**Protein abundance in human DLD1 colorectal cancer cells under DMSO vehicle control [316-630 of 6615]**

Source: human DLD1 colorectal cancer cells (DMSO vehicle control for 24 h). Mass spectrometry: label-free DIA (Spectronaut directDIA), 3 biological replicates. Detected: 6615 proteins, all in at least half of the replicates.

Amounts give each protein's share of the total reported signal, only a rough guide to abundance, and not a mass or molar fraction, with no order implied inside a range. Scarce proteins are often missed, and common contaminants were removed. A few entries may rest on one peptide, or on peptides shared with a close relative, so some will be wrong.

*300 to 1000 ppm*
ATP-binding cassette sub-family E member 1 (ABCE1) [P61221]
Very long-chain specific acyl-CoA dehydrogenase, mitochondrial (ACADVL) [P49748]
Alpha-actinin-4 (ACTN4) [O43707]
Actin-related protein 2 (ACTR2) [P61160]
Actin-related protein 3 (ACTR3) [P61158]
Aminoacyl tRNA synthase complex-interacting multifunctional protein 1 (AIMP1) [Q12904]
Aldo-keto reductase family 1 member A1 (AKR1A1) [P14550]
Delta-1-pyrroline-5-carboxylate synthase (ALDH18A1) [P54886]
Fructose-bisphosphate aldolase C (ALDOC) [P09972]
THO complex subunit 4 (ALYREF) [Q86V81]
Acidic leucine-rich nuclear phosphoprotein 32 family member A (ANP32A) [P39687]
Acidic leucine-rich nuclear phosphoprotein 32 family member B (ANP32B) [Q92688]
Acidic leucine-rich nuclear phosphoprotein 32 family member E (ANP32E) [Q9BTT0]
Annexin A11 (ANXA11) [P50995]
Annexin A6 (ANXA6) [P08133]
AP-2 complex subunit alpha-2 (AP2A2) [O94973]
DNA repair nuclease/redox regulator APEX1 (APEX1) [P27695]
Apoptosis inhibitor 5 (API5) [Q9BZZ5]
Coatomer subunit delta (ARCN1) [P48444]
Rho GDP-dissociation inhibitor 1 (ARHGDIA) [P52565]
Actin-related protein 2/3 complex subunit 2 (ARPC2) [O15144]
Argininosuccinate lyase (ASL) [P04424]
Sodium/potassium-transporting ATPase subunit alpha-1 (ATP1A1) [P05023]
Sarcoplasmic/endoplasmic reticulum calcium ATPase 2 (ATP2A2) [P16615]
ATP synthase F(1) complex subunit gamma, mitochondrial (ATP5F1C) [P36542]
ATP5MF-PTCD1 readthrough (ATP5MF-PTCD1) [G3V325]
ATP synthase peripheral stalk subunit OSCP, mitochondrial (ATP5PO) [P48047]
Apoptosis regulator BAX (BAX) [Q07812]
Multifunctional protein CAD (CAD) [P27708]
Caprin-1 (CAPRIN1) [Q14444]
F-actin-capping protein subunit alpha-1 (CAPZA1) [P52907]
F-actin-capping protein subunit beta (CAPZB) [P47756]
Chromobox protein homolog 3 (CBX3) [Q13185]
Cell division cycle protein 27 homolog (CDC27) [P30260]
Chromodomain-helicase-DNA-binding protein 4 (CHD4) [Q14839]
Charged multivesicular body protein 7 (CHMP7) [Q8WUX9]
Cysteine and histidine-rich domain-containing protein 1 (CHORDC1) [Q9UHD1]
Cytoskeleton-associated protein 4 (CKAP4) [Q07065]
Chloride intracellular channel protein 4 (CLIC4) [Q9Y696]
Cytosolic non-specific dipeptidase (CNDP2) [Q96KP4]
Calponin-2 (CNN2) [Q99439]
Calponin-3 (CNN3) [Q15417]
Copine-3 (CPNE3) [O75131]
Beta/gamma crystallin domain-containing protein 2 (CRYBG2) [Q8N1P7]
Quinone oxidoreductase (CRYZ) [Q08257]
Exportin-2 (CSE1L) [P55060]
Catenin beta-1 (CTNNB1) [P35222]
Aspartate--tRNA ligase, cytoplasmic (DARS1) [P14868]
ATP-dependent RNA helicase DDX1 (DDX1) [Q92499]
Probable ATP-dependent RNA helicase DDX17 (DDX17) [Q92841]
Nucleolar RNA helicase 2 (DDX21) [Q9NR30]
ATP-dependent RNA helicase DDX3X (DDX3X) [O00571]
ATP-dependent RNA helicase DDX50 (DDX50) [Q9BQ39]
Protein DEK (DEK) [P35659]
Delta(24)-sterol reductase (DHCR24) [Q15392]
Probable ATP-dependent RNA helicase DHX37 (DHX37) [Q8IY37]
DnaJ homolog subfamily B member 1 (DNAJB1) [P25685]
DnaJ homolog subfamily C member 3 (DNAJC3) [Q13217]
Dipeptidyl peptidase 3 (DPP3) [Q9NY33]
Destrin (DSTN) [P60981]
Deoxyuridine 5'-triphosphate nucleotidohydrolase, mitochondrial (DUT) [P33316]
Enoyl-CoA hydratase, mitochondrial (ECHS1) [P30084]
Eukaryotic translation elongation factor 1 epsilon-1 (EEF1E1) [O43324]
EF-hand domain-containing protein D2 (EFHD2) [Q96C19]
Translation initiation factor eIF2B subunit alpha (EIF2B1) [Q14232]
Eukaryotic translation initiation factor 2 subunit 2 (EIF2S2) [P20042]
Eukaryotic translation initiation factor 2 subunit 3 (EIF2S3) [P41091]
Eukaryotic translation initiation factor 2 subunit 3B (EIF2S3B) [Q2VIR3]
Eukaryotic translation initiation factor 3 subunit A (EIF3A) [Q14152]
Eukaryotic translation initiation factor 3 subunit B (EIF3B) [P55884]
Eukaryotic translation initiation factor 3 subunit F (EIF3F) [O00303]
Eukaryotic translation initiation factor 3 subunit G (EIF3G) [O75821]
Eukaryotic translation initiation factor 3 subunit M (EIF3M) [Q7L2H7]
Eukaryotic initiation factor 4A-III (EIF4A3) [P38919]
Eukaryotic translation initiation factor 4B (EIF4B) [P23588]
Eukaryotic translation initiation factor 4 gamma 1 (EIF4G1) [Q04637]
Eukaryotic translation initiation factor 4H (EIF4H) [Q15056]
Eukaryotic translation initiation factor 5 (EIF5) [P55010]
ELAV-like protein 1 (ELAVL1) [Q15717]
Band 4.1-like protein 2 (EPB41L2) [O43491]
Epithelial cell adhesion molecule (EPCAM) [P16422]
Epoxide hydrolase 1 (EPHX1) [P07099]
Bifunctional glutamate/proline--tRNA ligase (EPRS1) [P07814]
Epidermal growth factor receptor kinase substrate 8-like protein 2 (EPS8L2) [Q9H6S3]
Endoplasmic reticulum resident protein 29 (ERP29) [P30040]
Eukaryotic peptide chain release factor subunit 1 (ETF1) [P62495]
Electron transfer flavoprotein subunit beta (ETFB) [P38117]
Phenylalanine--tRNA ligase beta subunit (FARSB) [Q9NSD9]
Protocadherin Fat 1 (FAT1) [Q14517]
rRNA 2'-O-methyltransferase fibrillarin (FBL) [P22087]
F-box only protein 3 (FBXO3) [Q9UK99]
Farnesyl pyrophosphate synthase (FDPS) [P14324]
Flap endonuclease 1 (FEN1) [P39748]
Fumarate hydratase, mitochondrial (FH) [P07954]
Peptidyl-prolyl cis-trans isomerase FKBP3 (FKBP3) [Q00688]
Peptidyl-prolyl cis-trans isomerase FKBP4 (FKBP4) [Q02790]
Fascin (FSCN1) [Q16658]
RNA-binding protein FUS (FUS) [P35637]
Ras GTPase-activating protein-binding protein 1 (G3BP1) [Q13283]
Glucose-6-phosphate 1-dehydrogenase (G6PD) [P11413]
Glycine--tRNA ligase (GARS1) [P41250]
Trifunctional purine biosynthetic protein adenosine-3 (GART) [P22102]
Rab GDP dissociation inhibitor beta (GDI2) [P50395]
Glutamine--fructose-6-phosphate aminotransferase [isomerizing] 1 (GFPT1) [Q06210]
Glutaredoxin-3 (GLRX3) [O76003]
GMP synthase [glutamine-hydrolyzing] (GMPS) [P49915]
Guanine nucleotide-binding protein G(I)/G(S)/G(T) subunit beta-2 (GNB2) [P62879]
Aspartate aminotransferase, cytoplasmic (GOT1) [P17174]
Glyoxylate reductase/hydroxypyruvate reductase (GRHPR) [Q9UBQ7]
Eukaryotic peptide chain release factor GTP-binding subunit ERF3A (GSPT1) [P15170]
Histone H1.3 (H1-3) [P16402]
H3.2 histone (putative) (H3-2) [A0A590UJL8]
High mobility group protein B2 (HMGB2) [P26583]
Heterogeneous nuclear ribonucleoprotein F (HNRNPF) [P52597]
Heterogeneous nuclear ribonucleoprotein H3 (HNRNPH3) [P31942]
Heterogeneous nuclear ribonucleoprotein R (HNRNPR) [O43390]
Heterogeneous nuclear ribonucleoprotein U-like protein 2 (HNRNPUL2) [Q1KMD3]
Putative heat shock protein HSP 90-beta 4 (HSP90AB4P) [Q58FF6]
E3 ubiquitin-protein ligase HUWE1 (HUWE1) [Q7Z6Z7]
Hypoxia up-regulated protein 1 (HYOU1) [Q9Y4L1]
Isoleucine--tRNA ligase, cytoplasmic (IARS1) [P41252]
Isocitrate dehydrogenase [NADP] cytoplasmic (IDH1) [O75874]
Ras GTPase-activating-like protein IQGAP1 (IQGAP1) [P46940]
Cytosol aminopeptidase (LAP3) [P28838]
L-lactate dehydrogenase A-like 6B (LDHAL6B) [Q9BYZ2]
Protein ERGIC-53 (LMAN1) [P49257]
Lamin-B2 (LMNB2) [Q03252]
Leucine-rich repeat-containing protein 59 (LRRC59) [Q96AG4]
Leukotriene A-4 hydrolase (LTA4H) [P09960]
Core histone macro-H2A.1 (MACROH2A1) [O75367]
Endoplasmic reticulum mannosyl-oligosaccharide 1,2-alpha-mannosidase (MAN1B1) [Q9UKM7]
Dual specificity mitogen-activated protein kinase kinase 1 (MAP2K1) [Q02750]
Microtubule-associated protein (MAP4) [E7EVA0]
Methionine--tRNA ligase, cytoplasmic (MARS1) [P56192]
S-adenosylmethionine synthase isoform type-2 (MAT2A) [P31153]
DNA replication licensing factor MCM2 (MCM2) [P49736]
DNA replication licensing factor MCM3 (MCM3) [P25205]
DNA replication licensing factor MCM4 (MCM4) [P33991]
DNA replication licensing factor MCM6 (MCM6) [Q14566]
DNA replication licensing factor MCM7 (MCM7) [P33993]
Macrophage migration inhibitory factor (MIF) [P14174]
Myosin-9 (MYH9) [P35579]
Myosin regulatory light chain 12B (MYL12B/MYL12A) [O14950]
Myosin light polypeptide 6 (MYL6) [P60660]
Unconventional myosin-Id (MYO1D) [O94832]
Nicotinamide phosphoribosyltransferase (NAMPT) [P43490]
Nuclear autoantigenic sperm protein (NASP) [P49321]
Nucleolar protein 58 (NOP58) [Q9Y2X3]
Nucleoplasmin-3 (NPM3) [O75607]
NAD(P)H dehydrogenase [quinone] 1 (NQO1) [P15559]
Nuclear migration protein nudC (NUDC) [Q9Y266]
Nuclear mitotic apparatus protein 1 (NUMA1) [Q14980]
Ornithine aminotransferase, mitochondrial (OAT) [P04181]
Obg-like ATPase 1 (OLA1) [Q9NTK5]
Oxysterol-binding protein 1 (OSBP) [P22059]
Parkinson disease protein 7 (PARK7) [Q99497]
Poly [ADP-ribose] polymerase 1 (PARP1) [P09874]
Programmed cell death 6-interacting protein (PDCD6IP) [Q8WUM4]
Protein disulfide-isomerase A4 (PDIA4) [P13667]
Phosphoglycerate kinase 2 (PGK2) [P07205]
Purine nucleoside phosphorylase (PNP) [P00491]
Peptidyl-prolyl cis-trans isomerase D (PPID) [Q08752]
Serine/threonine-protein phosphatase PP1-alpha catalytic subunit (PPP1CA) [P62136]
Thioredoxin-dependent peroxide reductase, mitochondrial (PRDX3) [P30048]
Protein PRRC2C (PRRC2C) [Q9Y520]
Proteasome subunit alpha type-3 (PSMA3) [P25788]
Proteasome subunit alpha type-6 (PSMA6) [P60900]
Proteasome subunit beta type-2 (PSMB2) [P49721]
Proteasome subunit beta type-3 (PSMB3) [P49720]
Proteasome subunit beta type-4 (PSMB4) [P28070]
Proteasome subunit beta type-5 (PSMB5) [P28074]
Proteasome subunit beta type-6 (PSMB6) [P28072]
26S proteasome regulatory subunit 4 (PSMC1) [P62191]
26S proteasome regulatory subunit 7 (PSMC2) [P35998]
26S proteasome regulatory subunit 6A (PSMC3) [P17980]
26S proteasome regulatory subunit 6B (PSMC4) [P43686]
26S proteasome regulatory subunit 8 (PSMC5) [P62195]
26S proteasome regulatory subunit 10B (PSMC6) [P62333]
26S proteasome non-ATPase regulatory subunit 1 (PSMD1) [Q99460]
26S proteasome non-ATPase regulatory subunit 11 (PSMD11) [O00231]
26S proteasome non-ATPase regulatory subunit 14 (PSMD14) [O00487]
Proteasome activator complex subunit 1 (PSME1) [Q06323]
Poly(U)-binding-splicing factor PUF60 (PUF60) [Q9UHX1]
Glutamine--tRNA ligase (QARS1) [P47897]
Ras-related protein Rab-11B (RAB11B) [Q15907]
Ras-related protein Rab-27B (RAB27B) [O00194]
Ras-related protein Rab-4A (RAB4A) [P20338]
Ras-related protein Rab-7a (RAB7A) [P51149]
Ras-related C3 botulinum toxin substrate 1 (RAC1) [P63000]
Ran-specific GTPase-activating protein (RANBP1) [P43487]
Arginine--tRNA ligase, cytoplasmic (RARS1) [P54136]
Histone-binding protein RBBP7 (RBBP7) [Q16576]
RNA-binding protein 39 (RBM39) [Q14498]
RNA-binding protein 47 (RBM47) [A0AV96]
RNA-binding motif protein, X chromosome (RBMX) [P38159]
Regulator of chromosome condensation (RCC1) [P18754]
Ribonuclease inhibitor (RNH1) [P13489]
Large ribosomal subunit protein eL21 (RPL21) [P46778]
Ribosomal protein eL22-like (RPL22L1) [Q6P5R6]
Large ribosomal subunit protein uL3 (RPL3) [P39023]
Large ribosomal subunit protein eL32 (RPL32) [P62910]
Large ribosomal subunit protein eL42 (RPL36A) [P83881]
Large ribosomal subunit protein eL43 (RPL37A) [P61513]
Dolichyl-diphosphooligosaccharide--protein glycosyltransferase subunit 2 (RPN2) [P04844]
Small ribosomal subunit protein uS19 (RPS15) [P62841]
Small ribosomal subunit protein eS21 (RPS21) [P63220]
Small ribosomal subunit protein eS26 (RPS26) [P62854]
Ribosomal protein eS27-like (RPS27L) [Q71UM5]
Small ribosomal subunit protein uS14 (RPS29) [P62273]
Ribonucleoside-diphosphate reductase large subunit (RRM1) [P23921]
Ribosomal L1 domain-containing protein 1 (RSL1D1) [O76021]
RuvB-like 1 (RUVBL1) [Q9Y265]
RuvB-like 2 (RUVBL2) [Q9Y230]
Ryanodine receptor 1 (RYR1) [P21817]
SAP domain-containing ribonucleoprotein (SARNP) [P82979]
Protein transport protein Sec61 subunit gamma (SEC61G) [P60059]
Leukocyte elastase inhibitor (SERPINB1) [P30740]
Splicing factor 3B subunit 1 (SF3B1) [O75533]
Splicing factor 3B subunit 2 (SF3B2) [Q13435]
Splicing factor 3B subunit 3 (SF3B3) [Q15393]
Neutral amino acid transporter B(0) (SLC1A5) [Q15758]
Solute carrier family 2, facilitated glucose transporter member 1 (SLC2A1) [P11166]
SRA stem-loop-interacting RNA-binding protein, mitochondrial (SLIRP) [Q9GZT3]
U5 small nuclear ribonucleoprotein 200 kDa helicase (SNRNP200) [O75643]
U1 small nuclear ribonucleoprotein 70 kDa (SNRNP70) [P08621]
Small nuclear ribonucleoprotein Sm D2 (SNRPD2) [P62316]
Small nuclear ribonucleoprotein Sm D3 (SNRPD3) [P62318]
Spectrin alpha chain, non-erythrocytic 1 (SPTAN1) [Q13813]
Signal recognition particle 14 kDa protein (SRP14) [P37108]
Signal recognition particle subunit SRP68 (SRP68) [Q9UHB9]
Serine/arginine repetitive matrix protein 2 (SRRM2) [Q9UQ35]
Serine/arginine-rich splicing factor 7 (SRSF7) [Q16629]
Lupus La protein (SSB) [P05455]
Signal transducer and activator of transcription 3 (STAT3) [P40763]
Striatin (STRN) [O43815]
Dolichyl-diphosphooligosaccharide--protein glycosyltransferase subunit STT3B (STT3B) [Q8TCJ2]
Threonine--tRNA ligase 1, cytoplasmic (TARS1) [P26639]
TBC1 domain family member 9B (TBC1D9B) [Q66K14]
Transketolase (TKT) [P29401]
Talin-1 (TLN1) [Q9Y490]
Transmembrane emp24 domain-containing protein 10 (TMED10) [P49755]
Tropomodulin-3 (TMOD3) [Q9NYL9]
Lamina-associated polypeptide 2, isoforms beta/gamma (TMPO) [P42167]
Mitochondrial import receptor subunit TOM34 (TOMM34) [Q15785]
Mitochondrial import receptor subunit TOM40 homolog (TOMM40) [O96008]
DNA topoisomerase 1 (TOP1) [P11387]
Tripeptidyl-peptidase 2 (TPP2) [P29144]
Translationally-controlled tumor protein (TPT1) [P13693]
Tubulin--tyrosine ligase-like protein 12 (TTLL12) [Q14166]
Tubulin alpha-1C chain (TUBA1C) [Q9BQE3]
Thioredoxin (TXN) [P10599]
Thioredoxin-like protein 1 (TXNL1) [O43396]
Splicing factor U2AF 35 kDa subunit (U2AF1) [Q01081]
Splicing factor U2AF 65 kDa subunit (U2AF2) [P26368]
Ubiquitin-conjugating enzyme E2 K (UBE2K) [P61086]
Cytochrome b-c1 complex subunit 1, mitochondrial (UQCRC1) [P31930]
Valine--tRNA ligase (VARS1) [P26640]
Guanine nucleotide exchange factor VAV3 (VAV3) [E9PMJ5]
Vinculin (VCL) [P18206]
Non-selective voltage-gated ion channel VDAC2 (VDAC2) [P45880]
Tryptophan--tRNA ligase, cytoplasmic (WARS1) [P23381]
Exportin-1 (XPO1) [O14980]
Tyrosine--tRNA ligase, cytoplasmic (YARS1) [P54577]
14-3-3 protein eta (YWHAH) [Q04917]

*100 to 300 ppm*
Actin-related protein 2/3 complex subunit 1B (ARPC1B) [O15143]
Asparagine synthetase [glutamine-hydrolyzing] (ASNS) [P08243]
Argininosuccinate synthase (ASS1) [P00966]
Brain-specific angiogenesis inhibitor 1-associated protein 2 (BAIAP2) [I3L4C2]
Transcription factor BTF3 (BTF3) [P20290]
Carbonyl reductase [NADPH] 1 (CBR1) [P16152]
Cell cycle and apoptosis regulator protein 2 (CCAR2) [Q8N163]
Cell division control protein 42 homolog (CDC42) [P60953]
Cystatin-B (CSTB) [P04080]
CTP synthase 1 (CTPS1) [P17812]
DNA damage-binding protein 1 (DDB1) [Q16531]
ATP-dependent RNA helicase DDX39A (DDX39A) [O00148]
Dihydropyrimidinase-related protein 3 (DPYSL3) [Q14195]
Desmoplakin (DSP) [P15924]
Eukaryotic translation initiation factor 3 subunit D (EIF3D) [O15371]
Eukaryotic translation initiation factor 3 subunit E (EIF3E) [P60228]
Junctional adhesion molecule A (F11R) [Q9Y624]
RNA-binding protein FXR1 (FXR1) [P51114]
Ras GTPase-activating protein-binding protein 2 (G3BP2) [Q9UN86]
Polypeptide N-acetylgalactosaminyltransferase 2 (GALNT2) [Q10471]
Stalled ribosome sensor GCN1 (GCN1) [Q92616]
GDP-mannose 4,6 dehydratase (GMDS) [O60547]
High density lipoprotein binding protein (Vigilin), isoform CRA_a (HDLBP) [A0A024R4E5]
High mobility group protein B3 (HMGB3) [O15347]
Hydroxymethylglutaryl-CoA synthase, cytoplasmic (HMGCS1) [Q01581]
Heterogeneous nuclear ribonucleoprotein A0 (HNRNPA0) [Q13151]
Isocitrate dehydrogenase [NADP], mitochondrial (IDH2) [P48735]
Far upstream element-binding protein 2 (KHSRP) [Q92945]
Importin subunit alpha-1 (KPNA2) [P52292]
Leucine-rich repeat-containing protein 47 (LRRC47) [Q8N1G4]
DNA replication licensing factor MCM5 (MCM5) [P33992]
NAD-dependent malic enzyme, mitochondrial (ME2) [P23368]
N-acetylneuraminate-9-phosphate synthase (NANS) [Q9NR45]
Origin recognition complex subunit 2 (ORC2) [Q13416]
Bifunctional 3'-phosphoadenosine 5'-phosphosulfate synthase 2 (PAPSS2) [O95340]
Pyruvate dehydrogenase E1 component subunit alpha, somatic form, mitochondrial (PDHA1) [P08559]
NADPH--cytochrome P450 reductase (POR) [P16435]
Serine/threonine-protein phosphatase 2A 55 kDa regulatory subunit B alpha isoform (PPP2R2A) [P63151]
26S proteasome non-ATPase regulatory subunit 5 (PSMD5) [Q16401]
Septin-2 (SEPTIN2) [Q15019]
Translocon-associated protein subunit delta (SSR4) [P51571]
Stomatin-like protein 2, mitochondrial (STOML2) [Q9UJZ1]
TATA-binding protein-associated factor 2N (TAF15) [Q92804]
Treacle protein (TCOF1) [Q13428]
Transportin-1 (TNPO1) [Q92973]
Thioredoxin domain-containing protein 5 (TXNDC5) [Q8NBS9]
Ubiquitin-conjugating enzyme E2 D3 (UBE2D3) [P61077]
Ubiquitin carboxyl-terminal hydrolase 14 (USP14) [P54578]
U3 small nucleolar RNA-associated protein 18 homolog (UTP18) [Q9Y5J1]
Non-selective voltage-gated ion channel VDAC3 (VDAC3) [Q9Y277]
Vacuolar protein sorting-associated protein 35 (VPS35) [Q96QK1]